# VIT_04s0008g07400 (NAD(P)-binding domain-containing protein) in Vitis vinifera

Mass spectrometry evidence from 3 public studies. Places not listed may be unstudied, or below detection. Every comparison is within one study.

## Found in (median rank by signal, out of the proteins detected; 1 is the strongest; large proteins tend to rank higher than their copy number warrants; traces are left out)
• leaf petiole	#460 of 3900 (1 study)
• leaf petiole (Vitis vinifera with Grapevine red blotch virus)	#480 of 4000 (1 study)
• leaf	#480 of 2900 (1 study)
• leaf (Vitis vinifera with Grapevine red blotch virus)	#520 of 3000 (1 study)
• berry skin	#360 of 1000 (1 study)
• berry skin (Vitis vinifera with Vitis labrusca)	#390 of 820 (1 study)
• berry skin (Vitis vinifera with Vitis berlandieri with Vitis riparia)	#500 of 1000 (1 study)
• young leaf	#870 of 2400 (1 study)
• young leaf (Vitis vinifera with Grapevine red blotch virus)	#910 of 2400 (1 study)

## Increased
• veraison vs pre-veraison [berry mesocarp of Niagara Rosada grapevine]: 2-fold (n=3)
• post-veraison vs pre-veraison [berry mesocarp of Niagara Rosada grapevine]: 4.1-fold (n=3)
• post-veraison vs veraison [berry mesocarp of Niagara Rosada grapevine]: 1.8-fold (n=3)